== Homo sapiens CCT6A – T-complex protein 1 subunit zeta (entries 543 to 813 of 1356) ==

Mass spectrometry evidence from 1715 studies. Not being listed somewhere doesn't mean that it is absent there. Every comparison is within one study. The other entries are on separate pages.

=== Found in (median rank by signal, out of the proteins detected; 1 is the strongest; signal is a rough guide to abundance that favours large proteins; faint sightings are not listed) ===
  esophageal epithelium; #220 of 2500 (1 study)
  frontal lobe; #240 of 3000 (1 study)
  mature monocyte-derived dendritic cells; #280 of 3800 (1 study)
  imBMEP-A cells; #270 of 3500 (1 study)
  entorhinal cortex; #310 of 4800 (1 study)
  T cells; #280 of 3700 (7 studies, 110 to 440)
  red blood cells; #110 of 550 (7 studies, 83 to 260)
  skeletal muscle myotubes; #270 of 3400 (2 studies, 230 to 300)
  cardiac endothelial cells; #420 of 8400 (1 study)
  B-ALL cells; #190 of 1800 (1 study)
  peripheral blood AML blasts; #340 of 5500 (1 study)
  peripheral blood leukocytes; #290 of 4100 (1 study)
  monocyte-derived mature dendritic cells; #290 of 3900 (1 study)
  RCC4 cells; #370 of 6300 (1 study)
  RERF-LC-KJ cells; #260 of 3300 (1 study)
  epidermal keratinocytes; #250 of 2900 (3 studies, 180 to 360)
  skin organoid epidermis; #390 of 7100 (1 study)
  vertebra; #350 of 5700 (1 study)
  skin-derived mast cells; #300 of 4100 (1 study)
  Huh7 cells (Homo sapiens with Poliovirus); #200 of 1800 (1 study)
  iPSC-derived podocytes; #270 of 3400 (1 study)
  cultured breast cell line; #390 of 6900 (1 study)
  Capan-2 cells; #230 of 2400 (3 studies, 170 to 320)
  liver endothelial cells; #430 of 8400 (1 study)
  trophoblast stem cells; #310 of 4400 (1 study)
  peripheral blood mononuclear cells; #360 of 5900 (5 studies, 150 to 470)
  MAST109 cells; #440 of 8700 (1 study)
  tumor; #380 of 6200 (1 study)
  naive pluripotent stem cells; #310 of 4300 (1 study)
  IMR-32 cells; #270 of 3200 (1 study)
  umbilical cord blood; #220 of 2200 (1 study)
  low-density neutrophils; #270 of 3200 (1 study)
  lung tumor; #330 of 4700 (5 studies, 260 to 600)
  platelets; #270 of 3100 (7 studies, 46 to 350)
  SGBS preadipocytes; #250 of 2600 (1 study)
  ARPE-19 cells; #390 of 6600 (2 studies)
  dermal fibroblasts; #350 of 5300 (10 studies, middle half 280 to 590)
  hepatic stellate cells; #390 of 6400 (1 study)
  Tig120 fibroblasts; #280 of 3500 (1 study)
  C3A cells; #290 of 3400 (1 study)
  Mast97 cells; #460 of 8700 (1 study)
  PANC-1 and stellate cell co-culture; #230 of 2200 (1 study)
  endothelial cells; #250 of 2700 (2 studies, 210 to 300)
  metastatic tumor; #220 of 2100 (1 study)
  patient-derived glioblastoma cells; #310 of 4100 (1 study)
  BeWo b30 cells; #310 of 4000 (1 study)
  liver spheroids; #300 of 3700 (2 studies, 290 to 310)
  SiHa cells; #190 of 1400 (1 study)
  liver microtissues; #180 of 1300 (1 study)
  proximal tubular epithelial cells; #400 of 6400 (1 study)
  Huh7 cells (Homo sapiens with Zika virus); #210 of 1800 (1 study)
  epidermis of skin equivalent; #310 of 3700 (1 study)
  glioblastoma stem cells; #280 of 2900 (2 studies, 230 to 320)
  NCI-H23 cells; #380 of 5400 (2 studies, 300 to 460)
  pelvis bone marrow; #380 of 5500 (1 study)
  naive B cells; #300 of 3300 (2 studies, 170 to 420)
  sperm; #260 of 2600 (9 studies, middle half 200 to 350)
  microglia; #440 of 7200 (1 study)
  NLF cells; #310 of 3600 (1 study)
  cerebellar white matter; #160 of 890 (1 study)
  hTERT-BJ-5ta fibroblasts; #250 of 2300 (1 study)
  blood outgrowth endothelial cells; #480 of 8300 (1 study)
  OV231 cells; #440 of 7200 (1 study)
  transplanted colon organoids; #360 of 4700 (1 study)
  hippocampus; #340 of 4100 (4 studies, 200 to 340)
  BPH1 cells; #210 of 1600 (1 study)
  NCH82 cells; #270 of 2600 (1 study)
  HCC38 cells; #160 of 960 (1 study)
  cardiac fibroblasts; #300 of 3200 (2 studies, 160 to 430)
  right atrium; #380 of 5200 (2 studies, 380 to 390)
  NUGC-4 cells; #260 of 2300 (1 study)
  adrenal gland; #420 of 6300 (3 studies, 370 to 980)
  CaOV3 cells; #380 of 5000 (1 study)
  cerebral cortex; #360 of 4600 (6 studies, 150 to 530)
  paraganglioma; #320 of 3500 (1 study)
  honeycomb cyst airway; #320 of 3500 (1 study)
  CD4+ CAR-T cells; #390 of 5100 (1 study)
  BT40 cells; #370 of 4600 (1 study)
  dorsal subventricular zone; #150 of 770 (1 study)
  premotor cortex; #330 of 3700 (1 study)
  pancreatic islets; #380 of 4700 (3 studies, 360 to 540)
  ventricular zone; #280 of 2600 (1 study)
  circulating osteoprogenitor cells; #300 of 2900 (1 study)
  striatum; #160 of 840 (1 study)
  brain; #350 of 3800 (5 studies, 98 to 590)
  Hs68 cells; #190 of 1200 (1 study)
  pelvis; #410 of 5400 (1 study)
  BEAS-2B cells; #280 of 2500 (3 studies, 220 to 340)
  monocyte-derived mature dendritic cells (Homo sapiens with Human alphaherpesvirus 2); #350 of 3900 (1 study)
  maternal-fetal contact region; #200 of 1200 (1 study)
  kidney organoids; #350 of 3800 (2 studies, 300 to 400)
  mobilized peripheral blood CD34+ cells; #520 of 8300 (1 study)
  lens; #170 of 880 (2 studies, 150 to 180)
  adipose tissue mast cells; #310 of 3000 (1 study)
  lateral ganglionic eminence; #160 of 770 (1 study)
  blood platelets; #250 of 1900 (3 studies, 170 to 330)
  monocyte-derived mature dendritic cells (Homo sapiens with Human alphaherpesvirus 1); #360 of 3900 (1 study)
  OMM2.5 cells; #340 of 3400 (1 study)
  subplate; #170 of 830 (1 study)
  MRC-5 cells; #350 of 3500 (3 studies, 130 to 460)
  differentiated neurons; #330 of 3200 (1 study)
  foreskin fibroblasts; #320 of 3000 (3 studies, 290 to 360)
  medial ganglionic eminence; #160 of 760 (1 study)
  HFFF2 cells; #490 of 6700 (1 study)
  CD8+ T cells; #290 of 2400 (4 studies, 180 to 380)
  adipocytes; #370 of 3700 (2 studies, 270 to 470)
  iPSC-derived neural stem cells (Homo sapiens with Zika virus); #230 of 1500 (1 study)
  pheochromocytoma cells; #360 of 3600 (1 study)
  CD8+ T cell clones; #320 of 2800 (1 study)
  prostate cancer cells; #410 of 4500 (4 studies, 180 to 520)
  frontal cortex; #360 of 3500 (6 studies, 240 to 460)
  dorsolateral prefrontal cortex; #320 of 2800 (1 study)
  skin mast cells; #330 of 2900 (1 study)
  head and neck squamous cell carcinoma tumor; #580 of 9200 (1 study)
  spinal cord; #180 of 820 (1 study)
  pancreatic stellate cells; #320 of 2600 (2 studies, 70 to 560)
  RH36 cells; #400 of 4300 (1 study)
  bone marrow mesenchymal stromal cells; #430 of 4800 (2 studies, 190 to 670)
  temporal cortex; #430 of 4800 (2 studies)
  leukemic stem/progenitor cells; #550 of 7800 (1 study)
  ABC-1 cells; #360 of 3300 (1 study)
  NCI-H929 cells; #580 of 8500 (1 study)
  bone marrow; #390 of 3800 (2 studies, 290 to 490)
  intervertebral disc; #230 of 1400 (1 study)
  colon mucosa; #380 of 3700 (4 studies, 270 to 560)
  mature monocyte-derived dendritic cells (Homo sapiens with human herpesvirus 2); #390 of 3800 (1 study)
  kidney tubulointerstitium; #520 of 6800 (1 study)
  iPSC-derived macrophages; #430 of 4500 (4 studies, 290 to 610)
  synovial membrane; #530 of 7000 (1 study)
  MEL202 R625G-DEG cells; #570 of 7900 (1 study)
  kidney tubules; #450 of 5000 (1 study)
  exocrine pancreas parenchyma; #320 of 2500 (1 study)
  neuroblastoma cells; #260 of 1600 (3 studies, 80 to 420)
  blood; #200 of 950 (3 studies, 89 to 290)
  monocytes; #350 of 2900 (4 studies, 220 to 500)
  LGG275 astrocytoma cells; #480 of 5300 (1 study)
  iPSC-derived skeletal muscle cells; #220 of 1200 (1 study)
  colorectal adenoma; #470 of 5200 (2 studies, 330 to 620)
  left atrium; #480 of 5300 (1 study)
  gingiva; #250 of 1400 (1 study)
  exocrine pancreas; #510 of 5800 (2 studies, 350 to 660)
  NCI-H292 cells; #300 of 2000 (1 study)
  small airway; #340 of 2600 (1 study)
  jejunal enteroids; #550 of 6700 (1 study)
  SNU-387 cells; #530 of 6300 (2 studies, 380 to 690)
  differentiated SH-SY5Y cells; #240 of 1300 (1 study)
  pancreatic tumor epithelium; #380 of 3200 (1 study)
  CuFi-5 cells; #410 of 3700 (1 study)
  cytotrophoblast progenitor cells; #360 of 2900 (1 study)
  HSC-6 cells; #390 of 3200 (1 study)
  KCNR cells; #630 of 8700 (1 study)
  iPSC-derived neural stem cells (Homo sapiens with Dengue virus); #260 of 1500 (1 study)
  HFF cells infected with parasites (Toxoplasma gondii with Homo sapiens); #430 of 4000 (1 study)
  urothelial tumoroids; #420 of 3800 (1 study)
  LN-229 cells; #300 of 2000 (2 studies, 110 to 500)
  tumor-associated macrophages; #470 of 4700 (2 studies, 220 to 710)
  thoracic aorta; #560 of 6800 (1 study)
  prostate; #350 of 2500 (5 studies, 300 to 520)
  cerebellar cortex; #230 of 1100 (2 studies, 140 to 320)
  HEK293T cells (Homo sapiens with Human immunodeficiency virus 2); #200 of 820 (1 study)
  UMRC-2 cells; #340 of 2400 (1 study)
  cerebellum; #420 of 3700 (5 studies, 230 to 520)
  iPSC-derived neural stem cells; #270 of 1500 (1 study)
  myotubes; #350 of 2500 (3 studies, 150 to 350)
  alveolar type 2 epithelial cells; #360 of 2600 (1 study)
  upper respiratory tract swabs (Homo sapiens with Severe acute respiratory syndrome coronavirus 2); #240 of 1200 (1 study)
  mitral valve; #380 of 3000 (1 study)
  iris; #370 of 2800 (1 study)
  temporal lobe; #430 of 3800 (1 study)
  pancreatic tumor; #510 of 5100 (4 studies, 370 to 570)
  liver metastasis; #600 of 7000 (1 study)
  OMM2.3 cells; #410 of 3300 (1 study)
  monocyte-derived macrophages; #440 of 3900 (10 studies, middle half 310 to 700)
  gastric tumor tissue immune cells; #290 of 1600 (1 study)
  placental villi; #400 of 3200 (1 study)
  anterior lens capsule; #530 of 5500 (1 study)
  Huh7 cells (Homo sapiens with Dengue virus); #310 of 1800 (1 study)
  adrenal medulla; #350 of 2400 (1 study)
  pancreas; #430 of 3600 (6 studies, 160 to 850)
  skull; #470 of 4200 (2 studies, 390 to 550)
  prefrontal cortex; #290 of 1600 (3 studies, 270 to 310)
  EBC-1 cells; #510 of 5000 (2 studies, 340 to 690)
  skin dermal-epidermal junction; #220 of 920 (1 study)
  epidermis; #330 of 2100 (4 studies, 310 to 560)
  telencephalic organoids; #560 of 5900 (1 study)
  bone marrow plasma cells; #460 of 3900 (1 study)
  intestinal organoid monolayers (Homo sapiens with microbial community); #590 of 6300 (1 study)
  stem cell-derived islets; #500 of 4700 (1 study)
  gingival crevicular fluid (Homo sapiens with microbial community); #360 of 2500 (1 study)
  prostate tumor xenograft; #290 of 1500 (1 study)
  gastric tumor tissue; #290 of 1500 (1 study)
  prostate cancer organoids; #630 of 7100 (1 study)
  placental villi (Homo sapiens with Zika virus); #430 of 3200 (1 study)
  parietal cortex; #460 of 3700 (1 study)
  brown adipocytes; #420 of 3100 (1 study)
  occipital cortex; #470 of 3800 (1 study)
  articular chondrocytes; #480 of 4000 (2 studies, 440 to 520)
  AML cells; #590 of 6000 (3 studies, 180 to 770)
  nasal mucosa; #370 of 2400 (2 studies, 300 to 450)
  mature monocyte-derived dendritic cells (Homo sapiens with human herpesvirus 1); #470 of 3800 (1 study)
  urothelial tumor cells; #470 of 3700 (1 study)
  thrombus; #320 of 1800 (2 studies, 260 to 390)
  myospheres; #380 of 2500 (1 study)
  kidney cortex; #430 of 3100 (3 studies, 360 to 550)
  H292 cells; #320 of 1700 (1 study)
  HEK293T cells (Homo sapiens with Human immunodeficiency virus 1); #220 of 800 (1 study)
  ascending colon; #370 of 2300 (1 study)
  decidua; #340 of 1900 (1 study)
  substantia nigra; #440 of 3200 (4 studies, 350 to 530)
  endometrial organoids; #250 of 1100 (1 study)
  olfactory bulb; #430 of 3000 (2 studies, 270 to 600)
  intervertebral disc (Homo sapiens with Mycobacterium tuberculosis); #300 of 1400 (1 study)
  colon; #520 of 4300 (9 studies, middle half 400 to 570)
  metastatic pancreatic ductal adenocarcinoma tumor; #670 of 7000 (1 study)
  thyroid gland; #510 of 4000 (3 studies, 430 to 720)
  macrophages; #490 of 3600 (2 studies, 470 to 500)
  fibroblasts (Homo sapiens with Murine respirovirus); #690 of 7300 (1 study)
  SCC-25 cells; #460 of 3300 (1 study)
  skin; #460 of 3200 (12 studies, middle half 400 to 670)
  liver; #560 of 4700 (21 studies, middle half 500 to 720)
  high-grade glioma; #480 of 3500 (2 studies, 440 to 520)
  breast tumor; #470 of 3200 (9 studies, middle half 240 to 510)
  amygdala; #340 of 1700 (1 study)
  pancreatic stroma; #370 of 2000 (1 study)
  blood neutrophils; #490 of 3500 (10 studies, middle half 410 to 610)
  choroid plexus organoids; #660 of 6300 (1 study)
  meningioma; #340 of 1600 (2 studies, 300 to 380)
  ileum; #500 of 3500 (1 study)
  umbilical artery; #190 of 500 (1 study)
  medulla oblongata; #460 of 2900 (1 study)
  3D intestinal model; #280 of 1100 (1 study)
  glomeruli; #530 of 3800 (2 studies, 470 to 580)
  primary hepatocytes; #600 of 4900 (3 studies, 530 to 710)
  aortic smooth muscle cells; #620 of 5300 (1 study)
  MSTO-211H spheroids; #160 of 360 (1 study)
  small intestine epithelium; #260 of 890 (1 study)
  white matter; #390 of 2000 (6 studies, 230 to 820)
  1411H cells; #400 of 2100 (1 study)
  ocular surface; #350 of 1600 (1 study)
  BJ fibroblasts; #440 of 2500 (1 study)
  melanoma tumor; #460 of 2700 (1 study)
  HepaRG cells; #420 of 2200 (3 studies, 240 to 520)
  diffuse intrinsic pontine glioma cells; #450 of 2600 (1 study)
  HCT-15 cells; #680 of 5900 (2 studies, 120 to 1200)
  cardiac organoids; #640 of 5200 (2 studies, 350 to 940)
  lung airway cells; #340 of 1500 (1 study)
  pleura; #670 of 5500 (1 study)
  NCM460 cells; #330 of 1300 (1 study)
  fibroblasts (Homo sapiens with Human betaherpesvirus 5); #750 of 6900 (1 study)
  lymph node perfusate; #350 of 1500 (1 study)
  left ventricle; #640 of 5000 (5 studies, 440 to 1200)
  3D intestinal model (Homo sapiens with Entamoeba histolytica); #320 of 1200 (1 study)
  intermediate monocytes; #580 of 4100 (1 study)
  vertebra bone marrow; #670 of 5400 (1 study)
  ovary; #550 of 3600 (2 studies, 500 to 600)
  colon submucosa/wall; #500 of 3000 (1 study)
  stratum corneum; #540 of 3500 (1 study)
  lung; #530 of 3200 (8 studies, middle half 460 to 540)
  brain parenchyma; #220 of 570 (1 study)
  tear fluid; #490 of 2700 (6 studies, 220 to 740)
  skull bone marrow; #620 of 4300 (1 study)
  carotid atherosclerotic plaque; #520 of 3000 (2 studies, 240 to 800)
  cardiac microtissue; #550 of 3300 (1 study)
  testicular peritubular cells; #480 of 2600 (2 studies, 330 to 640)
  meninges; #510 of 2800 (2 studies, 460 to 560)
  breast; #500 of 2600 (5 studies, 350 to 570)
  jejunal mucosa; #780 of 6400 (1 study)
  neutrophils; #520 of 2900 (5 studies, 320 to 940)
  mural thrombus; #410 of 1700 (1 study)
  K029A cells; #800 of 6600 (1 study)
  tonsil; #590 of 3600 (2 studies, 480 to 700)